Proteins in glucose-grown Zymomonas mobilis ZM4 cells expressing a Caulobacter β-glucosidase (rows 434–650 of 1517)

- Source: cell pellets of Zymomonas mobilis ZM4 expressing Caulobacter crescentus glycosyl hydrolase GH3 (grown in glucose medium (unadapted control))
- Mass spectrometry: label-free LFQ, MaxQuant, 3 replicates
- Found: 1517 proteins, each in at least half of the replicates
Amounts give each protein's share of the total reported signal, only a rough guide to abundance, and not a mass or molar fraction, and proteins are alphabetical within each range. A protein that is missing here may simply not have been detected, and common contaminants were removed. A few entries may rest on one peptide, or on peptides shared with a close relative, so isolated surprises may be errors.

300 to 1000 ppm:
- aroC Chorismate synthase
- dapE Succinyl-diaminopimelate desuccinylase
- dapF Diaminopimelate epimerase
- fabZ 3-hydroxyacyl-[acyl-carrier-protein] dehydratase FabZ
- glmM Phosphoglucosamine mutase
- glmU Bifunctional protein GlmU
- gmk Guanylate kinase
- hisH Imidazole glycerol phosphate synthase subunit HisH
- pstB Phosphate import ATP-binding protein PstB
- rlmN Dual-specificity RNA methyltransferase RlmN
- rsfS Ribosomal silencing factor RsfS
- trpR NAD(P)H dehydrogenase (quinone)
- ubiE Ubiquinone/menaquinone biosynthesis C-methyltransferase UbiE
- yidC Membrane protein insertase YidC
- ZMO0017 Fmu (Sun) domain protein
- ZMO0078 CheW protein
- ZMO0111 ABC transporter related protein
- ZMO0122 Uncharacterized protein
- ZMO0200
- ZMO0201 Glutamine amidotransferase of anthranilate synthase
- ZMO0221 Transcriptional regulator, CarD family
- ZMO0227
- ZMO0270 Uncharacterized protein
- ZMO0286 26 kDa periplasmic immunogenic protein
- ZMO0423 FeS assembly protein SufB
- ZMO0439 Pseudouridine synthase
- ZMO0449 Ancillary SecYEG translocon subunit/Cell division coordinator CpoB TPR domain-containing protein
- ZMO0452 Pyrrolo-quinoline quinone
- ZMO0478 Two component transcriptional regulator, winged helix family
- ZMO0499 Penicillin-binding protein, 1A family
- ZMO0503 Glycosyl transferase family 2
- ZMO0570
- ZMO0576 Pseudouridine synthase
- ZMO0668 ATP synthase F(0) sector subunit c
- ZMO0708
- ZMO0739 Antibiotic biosynthesis monooxygenase
- ZMO0743
- ZMO0760 Glyoxalase/bleomycin resistance protein/dioxygenase
- ZMO0764 Palmitoyl-protein thioesterase ABHD10, mitochondrial
- ZMO0776 Methyltransferase type 12
- ZMO0787 Glucose-methanol-choline oxidoreductase
- ZMO0862 Nucleoid-associated protein ZMO0862
- ZMO0917 2-nitropropane dioxygenase, NPD
- ZMO0935 Glutathione S-transferase domain protein
- ZMO0974 Hopanoid biosynthesis associated protein HpnK
- ZMO0989 Heat shock protein Hsp20
- ZMO1009 SapC family protein
- ZMO1021 Alpha/beta fold family hydrolase-like protein
- ZMO1070
- ZMO1085 Cellulose synthase operon C domain protein
- ZMO1097 Thioredoxin
- ZMO1344 Aldo/keto reductase
- ZMO1350 Molybdopterin binding domain protein
- ZMO1370 N-carbamoylputrescine amidase
- ZMO1374 NAD-dependent epimerase/dehydratase
- ZMO1384
- ZMO1408 Peptidase S9B dipeptidylpeptidase IV domain protein
- ZMO1415 Scaffold protein Nfu/NifU
- ZMO1489 3-deoxy-D-manno-octulosonate cytidylyltransferase
- ZMO1573 Dyp-type peroxidase family
- ZMO1581 Antibiotic biosynthesis monooxygenase
- ZMO1589 TIR protein
- ZMO1640
- ZMO1673 Aldo/keto reductase
- ZMO1678 prephenate dehydratase
- ZMO1812
- ZMO1844 Oxidoreductase domain protein
- ZMO1885 NADH:flavin oxidoreductase/NADH oxidase
- ZMO1895 PfkB domain protein
- ZMO1897
- ZMO1909 DUF177 domain-containing protein
- ZMO1924
- ZMO1933 Type I restriction modification DNA specificity domain-containing protein
- ZMO1959 Apolipoprotein A1/A4/E
- ZMOp32x026
- ZMOp39x008

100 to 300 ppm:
- astB N-succinylarginine dihydrolase
- bioB Biotin synthase
- cysH Phosphoadenosine 5'-phosphosulfate reductase
- def Peptide deformylase
- dnaJ Chaperone protein DnaJ
- dut Deoxyuridine 5'-triphosphate nucleotidohydrolase
- gpsA Glycerol-3-phosphate dehydrogenase [NAD(P)+]
- hisF Imidazole glycerol phosphate synthase subunit HisF
- hisI Phosphoribosyl-AMP cyclohydrolase
- hslV ATP-dependent protease subunit HslV
- ispE 4-diphosphocytidyl-2-C-methyl-D-erythritol kinase
- kup Probable potassium transport system protein Kup
- ligA DNA ligase
- miaB tRNA-2-methylthio-N(6)-dimethylallyladenosine synthase
- plsX Phosphate acyltransferase
- pyrB Aspartate carbamoyltransferase catalytic subunit
- rbfA Ribosome-binding factor A
- ribH 6,7-dimethyl-8-ribityllumazine synthase
- rimM Ribosome maturation factor RimM
- rimO Ribosomal protein uS12 methylthiotransferase RimO
- rimP Ribosome maturation factor RimP
- rph Ribonuclease PH
- rpsU Small ribosomal subunit protein bS21
- rsmH Ribosomal RNA small subunit methyltransferase H
- tgt Queuine tRNA-ribosyltransferase
- trmB tRNA (guanine-N(7)-)-methyltransferase
- trmFO Methylenetetrahydrofolate--tRNA-(uracil-5-)-methyltransferase TrmFO
- trpF N-(5'-phosphoribosyl)anthranilate isomerase
- ZMO0019 Heparinase II/III family protein
- ZMO0038
- ZMO0041
- ZMO0062 Aldo/keto reductase
- ZMO0073 CBS domain containing protein
- ZMO0081
- ZMO0083 Chemotaxis protein CheA
- ZMO0103 Beta-lactamase
- ZMO0148 DUF2141 domain-containing protein
- ZMO0157 D-isomer specific 2-hydroxyacid dehydrogenase NAD-binding protein
- ZMO0236 Iron-sulfur cluster carrier protein
- ZMO0264 Aspartyl protease
- ZMO0297 CNNM transmembrane domain-containing protein
- ZMO0309 Uncharacterized oxidoreductase YghA
- ZMO0353 4-diphosphocytidyl-2C-methyl-D-erythritol synthase
- ZMO0354
- ZMO0411
- ZMO0442 HAD-superfamily hydrolase, subfamily IA, variant 3
- ZMO0444 Lipolytic protein G-D-S-L family
- ZMO0486 FAS1-like dehydratase domain-containing protein
- ZMO0490 Oligopeptidase B
- ZMO0491 Peptidase M24
- ZMO0511 Uncharacterized acyl-CoA thioester hydrolase ZMO0511
- ZMO0548 histidine kinase
- ZMO0555 YlxR domain-containing protein
- ZMO0558 Glucose sorbosone dehydrogenase
- ZMO0559 ATPase
- ZMO0563 chorismate mutase
- ZMO0574 DNA 3'-5' helicase
- ZMO0583
- ZMO0605 Flagellar hook-associated protein 1
- ZMO0627 Uncharacterized protein
- ZMO0637 Flagellum-specific ATP synthase
- ZMO0654 Chitooligosaccharide deacetylase
- ZMO0682 CRISPR-associated protein, Csy1 family
- ZMO0716 Polyphosphate kinase-2-related domain-containing protein
- ZMO0759
- ZMO0788 Gluconate 2-dehydrogenase (Acceptor)
- ZMO0818 6-carboxy-5,6,7,8-tetrahydropterin synthase
- ZMO0827
- ZMO0863
- ZMO0867 Hopanoid-associated sugar epimerase
- ZMO0876 Hopanoid biosynthesis associated membrane protein HpnM
- ZMO0889 Aldose 1-epimerase
- ZMO0899
- ZMO0964 RND efflux system, outer membrane lipoprotein, NodT family
- ZMO0965 Efflux pump membrane protein
- ZMO1003 hydroxymethylpyrimidine kinase
- ZMO1033 Cyclopropane-fatty-acyl-phospholipid synthase
- ZMO1047 Phosphate-binding protein PstS
- ZMO1093 Hydrolase, TatD family
- ZMO1096
- ZMO1098 DNA 3'-5' helicase
- ZMO1099 Double-strand break repair protein AddB
- ZMO1130 CinA domain protein
- ZMO1167 Peptidase S15
- ZMO1177 Regulatory protein VirG
- ZMO1192 Molybdopterin-synthase adenylyltransferase
- ZMO1228 Dipeptide epimerase
- ZMO1229
- ZMO1233 mannose-1-phosphate guanylyltransferase
- ZMO1285 Glucose-methanol-choline oxidoreductase
- ZMO1307 Fumarate hydratase class I
- ZMO1315 Uncharacterized protein
- ZMO1328 tRNA/rRNA methyltransferase (SpoU)
- ZMO1353 UPF0303 protein ZMO1353
- ZMO1373 Uncharacterized protein
- ZMO1386 5-bromo-4-chloroindolyl phosphate hydrolysis protein
- ZMO1387 Two component transcriptional regulator, winged helix family
- ZMO1404 RNA polymerase, sigma-24 subunit, ECF subfamily
- ZMO1406 Alpha/beta hydrolase fold protein
- ZMO1420
- ZMO1423 Peptidase M16 domain protein
- ZMO1429 RND efflux system, outer membrane lipoprotein, NodT family
- ZMO1466 Alpha/beta hydrolase fold protein
- ZMO1504 Stringent starvation protein B
- ZMO1520 DUF2093 domain-containing protein
- ZMO1531
- ZMO1543 Cobaltochelatase subunit CobT
- ZMO1548 Squalene-hopene cyclase
- ZMO1556 Glutamate--cysteine ligase
- ZMO1571 Cytochrome bd ubiquinol oxidase subunit I
- ZMO1599 Hopanoid biosynthesis associated RND transporter like protein HpnN
- ZMO1619 GatB/YqeY domain-containing protein
- ZMO1636 Import inner membrane translocase subunit Tim44
- ZMO1651 phosphoenolpyruvate--protein phosphotransferase
- ZMO1656 Transcriptional regulator, XRE family
- ZMO1657 Tol-pal system protein YbgF
- ZMO1675 Protein-disulfide isomerase-like protein
- ZMO1681 Uncharacterized transporter ZMO1681
- ZMO1698
- ZMO1703 Ubiquinone biosynthesis hydroxylase, UbiH/UbiF/VisC/COQ6 family
- ZMO1717 TonB family protein
- ZMO1722 S-(hydroxymethyl)glutathione dehydrogenase
- ZMO1738 Two component transcriptional regulator, LytTR family
- ZMO1745 Methionine synthase
- ZMO1747 Methylenetetrahydrofolate reductase
- ZMO1758
- ZMO1763 Uncharacterized protein
- ZMO1773 Aldo/keto reductase
- ZMO1794 TIGR02300 family protein
- ZMO1797
- ZMO1805 phosphoglycolate phosphatase
- ZMO1870 Probable nicotinate-nucleotide pyrophosphorylase [carboxylating]
- ZMO1873 Glutaredoxin
- ZMO1898 Sec translocon accessory complex subunit YajC
- ZMO1901 Inner membrane protein
- ZMO1913
- ZMO1957 Glycosyl transferase group 1
- ZMO1984 Aldo/keto reductase
- ZMO2017 Capsule biosynthesis phosphatase
- ZMOp32x023
- ZMOp33x004